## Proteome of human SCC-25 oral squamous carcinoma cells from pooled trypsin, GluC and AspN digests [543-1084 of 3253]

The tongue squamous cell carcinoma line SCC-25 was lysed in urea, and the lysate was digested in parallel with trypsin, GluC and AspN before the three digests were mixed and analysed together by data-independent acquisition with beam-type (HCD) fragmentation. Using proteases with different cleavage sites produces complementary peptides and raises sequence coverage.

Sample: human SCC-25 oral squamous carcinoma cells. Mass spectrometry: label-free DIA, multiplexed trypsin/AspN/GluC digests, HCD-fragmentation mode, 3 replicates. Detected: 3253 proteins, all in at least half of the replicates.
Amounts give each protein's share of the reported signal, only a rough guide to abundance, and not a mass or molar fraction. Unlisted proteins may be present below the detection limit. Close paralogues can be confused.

gene name	abundance (%)
KHSRP	0.025
SH3BGRL3	0.025
SRRM2	0.025
NAT10	0.025
GNAI3	0.025
NDUFV2	0.025
SNRPG	0.025
RAC2	0.025
HM13	0.025
U2AF2	0.025
LMAN1	0.025
RTRAF	0.025
CCT2	0.025
ARPC4	0.025
FAM3C	0.025
DYNLL1	0.025
PARK7	0.025
EIF4B	0.024
ELAVL1	0.024
THRAP3	0.024
APOL2	0.024
MT-CO2	0.024
ATAD3A	0.024
CSNK2A1	0.024
EHD2	0.024
RSL1D1	0.024
GFM1	0.024
ACSL4	0.024
RCN3	0.024
GNG12	0.024
SKP1	0.024
DDX18	0.024
SF3B3	0.024
ATP5IF1	0.024
PPP1CC	0.024
SRSF10	0.024
TOMM40	0.023
SF3B1	0.023
EIF3E	0.023
H1-1	0.023
MARCKS	0.023
SSR3	0.023
PABPC4	0.023
ACAT1	0.023
SDC1	0.023
H2AZ2	0.023
PSMC5	0.023
ACSL3	0.023
SAR1A	0.023
ARPC5L	0.023
IMMT	0.023
LMAN2	0.023
HCCS	0.023
CKMT1A	0.023
GPI	0.023
PPA1	0.023
CAPRIN1	0.023
PSME1	0.023
NRAS	0.023
RPL36AL	0.023
CAPZB	0.023
NSDHL	0.023
PTPN1	0.023
DERL1	0.023
HDAC2	0.023
YBX3	0.023
HSPA4	0.022
FBL	0.022
RAB2A	0.022
TOMM5	0.022
YWHAQ	0.022
HSD17B12	0.022
SF3B2	0.022
ATAD3B	0.022
RAP1B	0.022
XRN2	0.022
APMAP	0.022
COLGALT1	0.022
STOML2	0.022
EIF2S3	0.022
ESYT1	0.022
GLRX5	0.022
RBM14	0.022
PSMB3	0.022
ATP5F1D	0.022
KTN1	0.022
TPM3	0.022
PLOD3	0.022
SFXN3	0.022
CTNNB1	0.022
EMG1	0.022
TOMM70	0.022
KPNB1	0.022
RPN2	0.022
PSME3	0.022
CTBP2	0.022
ATP5PF	0.022
PSMC6	0.022
NUMA1	0.022
PHF5A	0.022
EBNA1BP2	0.022
DLAT	0.022
ZNF207	0.022
MCM5	0.022
SAFB	0.022
ETHE1	0.022
SPCS2	0.021
DHRS4	0.021
TOMM6	0.021
EIF2S2	0.021
PSMC2	0.021
SNRPC	0.021
TAPBP	0.021
RAB11B	0.021
RBMXL1	0.021
RUVBL1	0.021
SRP9	0.021
VAT1	0.021
GLRX3	0.021
PSMA4	0.021
DUT	0.021
DHX15	0.021
TGFBI	0.021
KRT15	0.021
COX7A2	0.02
EIF3I	0.02
SRRT	0.02
EIF3G	0.02
NOP56	0.02
MCM3	0.02
PRDX4	0.02
EEF2	0.02
ADRM1	0.02
NDUFB10	0.02
RRBP1	0.02
IQGAP1	0.02
HTATIP2	0.02
RAB1A	0.02
GRPEL1	0.02
RPS27	0.02
GTF2I	0.02
ACOT9	0.02
FAM83H	0.02
ATP5PB	0.02
COMT	0.02
BRIX1	0.02
PSMB4	0.02
PSME2	0.02
RUVBL2	0.02
RPL36	0.02
SLC7A1	0.019
TPR	0.019
PPP1CA	0.019
EMD	0.019
SUCLG1	0.019
SAP18	0.019
DDB1	0.019
KRT13	0.019
RDH11	0.019
FBXO2	0.019
API5	0.019
EIF3D	0.019
AK4	0.019
PYGL	0.019
SP100	0.019
LUC7L2	0.019
MRPS23	0.019
POLDIP2	0.019
TXN2	0.019
STAT1	0.019
GNB1	0.019
YWHAG	0.019
PRPF8	0.019
EIF4G1	0.019
SSR2	0.019
ANXA8	0.019
DNAJC3	0.019
EZR	0.019
PES1	0.019
FARSB	0.019
ATL3	0.019
ZFPL1	0.018
EIF4G2	0.018
MRPL12	0.018
NDUFS3	0.018
PDHA1	0.018
ASPH	0.018
ARF3/ARF1	0.018
FKBP9	0.018
MCM7	0.018
PSMB1	0.018
SNRPF	0.018
PKP1	0.018
TIMM13	0.018
EIF2S1	0.018
HSD17B4	0.018
PLOD1	0.018
GRSF1	0.018
MYDGF	0.018
CDC37	0.018
DAD1	0.018
PSMC1	0.018
PSMD11	0.018
SNRPA	0.018
SMARCA5	0.018
SCFD1	0.018
POR	0.018
MAT2A	0.018
OGDH	0.018
CTNNBL1	0.018
P3H2	0.018
TMED2	0.018
PSMD2	0.018
SRSF11	0.018
COPB2	0.017
FXR1	0.017
COX7C	0.017
NDUFA13	0.017
NIPSNAP2	0.017
DSG3	0.017
DNAJC8	0.017
PDHB	0.017
SPTAN1	0.017
OPA1	0.017
PSMA3	0.017
DPY30	0.017
PRMT1	0.017
DNAJB11	0.017
FABP5	0.017
LGALS3BP	0.017
IARS1	0.017
GALNT2	0.017
CSNK2B	0.017
RAB21	0.017
ARL6IP5	0.017
MTA3	0.017
MRRF	0.017
GNB2	0.017
DHX8	0.017
ATP1B3	0.017
MOGS	0.017
AP2A1	0.017
RBBP7	0.017
GAR1	0.017
S100A16	0.017
ERLIN2	0.017
BZW1	0.017
NAPA	0.017
MCM4	0.017
PPP1CB	0.017
CDH3	0.016
ACBD3	0.016
MESD	0.016
DARS1	0.016
PRXL2A	0.016
ATP5F1E	0.016
POFUT1	0.016
IGF2BP1	0.016
SOD2	0.016
TMEM33	0.016
BCLAF1	0.016
U2AF1	0.016
NEDD8	0.016
MVP	0.016
RECQL	0.016
VAMP2	0.016
ITGA2	0.016
DYNLL2	0.016
WDR18	0.016
KRT10	0.016
MRPS9	0.016
MACROD1	0.016
USP5	0.016
FARSA	0.016
CAND1	0.016
HNRNPUL2	0.016
CTBP1	0.016
INF2	0.016
SFXN1	0.016
PML	0.016
PCK2	0.016
PMPCB	0.016
PSMB5	0.016
CACYBP	0.016
MKI67	0.016
PPP2R1A	0.016
BCAM	0.016
UQCRQ	0.016
SEPTIN7	0.016
EIF3H	0.016
NT5E	0.016
TPD52L2	0.016
ARPC1B	0.016
DDX42	0.016
CLIC1	0.016
RNH1	0.016
C11orf98	0.016
SLC25A11	0.015
TUBA4A	0.015
SPTBN1	0.015
PTCD3	0.015
PSMD6	0.015
LSM5	0.015
ACTR3	0.015
SEC13	0.015
EIF4H	0.015
GRN	0.015
NDUFS1	0.015
DAZAP1	0.015
UQCRB	0.015
EIF3C	0.015
SEPTIN9	0.015
MRPL17	0.015
SON	0.015
MBNL1	0.015
EIF3B	0.015
S100A6	0.015
RBM8A	0.015
NECTIN1	0.015
SEC62	0.015
NDUFA2	0.015
MYBBP1A	0.015
POLE3	0.015
MTHFD1L	0.015
PSMC4	0.015
CAPG	0.015
CMAS	0.015
CBX3	0.015
PCYT1A	0.015
ATP6V1A	0.015
HSPH1	0.015
GPD2	0.015
GET3	0.015
LSM4	0.015
CYB5R1	0.015
EFTUD2	0.014
TMEM205	0.014
EIF3K	0.014
MRPS17	0.014
DNAJA3	0.014
FAF2	0.014
TIMM9	0.014
ALDH18A1	0.014
TM9SF3	0.014
LAMTOR4	0.014
CSTF2	0.014
TECR	0.014
CDH1	0.014
ZMPSTE24	0.014
BOP1	0.014
SARNP	0.014
TAP2	0.014
GNAI2	0.014
PPIH	0.014
DDT	0.014
SQSTM1	0.014
SLC1A5	0.014
CAVIN3	0.014
MCM6	0.014
ATP1B1	0.014
SNRNP200	0.014
RAB18	0.014
P4HA2	0.014
SF3A2	0.014
AP2S1	0.014
ILVBL	0.014
NCBP2	0.014
CELF1	0.014
VAMP3	0.014
H1-10	0.014
TMEM109	0.014
HNRNPUL1	0.014
COPZ1	0.014
PTGFRN	0.014
CHP1	0.014
RARS1	0.014
MYOF	0.013
PGRMC2	0.013
CSNK2A2	0.013
RPA3	0.013
DBT	0.013
MRTO4	0.013
LRPAP1	0.013
DSC3	0.013
USP7	0.013
NDUFA9	0.013
HCFC1	0.013
MYO1B	0.013
TM9SF1	0.013
RRP12	0.013
NHP2	0.013
OXCT1	0.013
TNC	0.013
PRNP	0.013
CYB5B	0.013
CSNK1A1	0.013
AP2M1	0.013
IGF2BP2	0.013
MTCH2	0.013
CPSF6	0.013
CD276	0.013
H2AZ1	0.013
NDUFB11	0.013
COX17	0.013
TPM1	0.013
TPBG	0.013
VTA1	0.013
NDUFB4	0.013
PDLIM7	0.013
TCERG1	0.013
SEC61A1	0.013
TMEM43	0.013
IARS2	0.013
SRP72	0.013
NAP1L1	0.013
GTPBP4	0.013
EDF1	0.013
COA3	0.013
POP1	0.013
LAMTOR2	0.013
PRPF40A	0.013
CLPTM1	0.013
NIPSNAP1	0.013
CSPG4	0.013
CARM1	0.013
TIMM8A	0.013
ARGLU1	0.013
MYO1C	0.013
PON2	0.013
NUCB1	0.013
IDH3A	0.013
COPE	0.013
NDUFS7	0.012
CBX5	0.012
EIF2AK2	0.012
RAD21	0.012
RPA1	0.012
RPL38	0.012
U2SURP	0.012
NIP7	0.012
RPP25L	0.012
DAP3	0.012
PSMD4	0.012
SLC25A4	0.012
P3H1	0.012
ECI1	0.012
CD99	0.012
MRPS28	0.012
SMC1A	0.012
MCAM	0.012
ARL1	0.012
MRPS22	0.012
LBR	0.012
PPIF	0.012
PRDX6	0.012
PTGES	0.012
SPTLC1	0.012
SLC16A1	0.012
ACOT13	0.012
PPM1G	0.012
CDC5L	0.012
SUCLG2	0.012
SF3B6	0.012
BZW2	0.012
ELOVL1	0.012
ARCN1	0.012
CCAR2	0.012
NOMO3/NOMO2	0.012
PNPT1	0.012
ELOB	0.012
WBP11	0.012
ARL6IP1	0.012
NUCB2	0.012
MAT2B	0.012
MARS1	0.012
ARF4	0.012
ISG15	0.012
NSF	0.012
SLC25A13	0.012
PGAM5	0.012
WDR12	0.012
AGPS	0.012
DDX50	0.012
RANBP2	0.012
DBN1	0.012
TIAL1	0.011
RAB13	0.011
KARS1	0.011
QARS1	0.011
ACTR2	0.011
HMGB3	0.011
TMSB10	0.011
VRK1	0.011
MRPL11	0.011
MRPL41	0.011
RBX1	0.011
PSMD7	0.011
TSR1	0.011
RRS1	0.011
SEPTIN2	0.011
REEP5	0.011
ACOT1	0.011
KPNA2	0.011
LAMTOR5	0.011
TBRG4	0.011
PYCR2	0.011
COPB1	0.011
SF3B5	0.011
EIF1	0.011
KPNA4	0.011
TSFM	0.011
TPP1	0.011
ANP32E	0.011
ACIN1	0.011
IMP3	0.011
PSMD13	0.011
SUMF2	0.011
LEMD3	0.011
DDX46	0.011
ATAD1	0.011
CKB	0.011
IFI35	0.011
PLS3	0.011
SYNE1	0.011
UPF1	0.011
PQBP1	0.011
LUC7L3	0.011
DDX24	0.011
PNP	0.011
DNMT1	0.011
PCMT1	0.011
SCO1	0.011
CCAR1	0.011
AIFM1	0.011
VCL	0.011
NDUFB9	0.011
HACD3	0.011
MRPL46	0.011
CRTAP	0.011
PPP1R7	0.011
PDLIM4	0.011
OAS3	0.011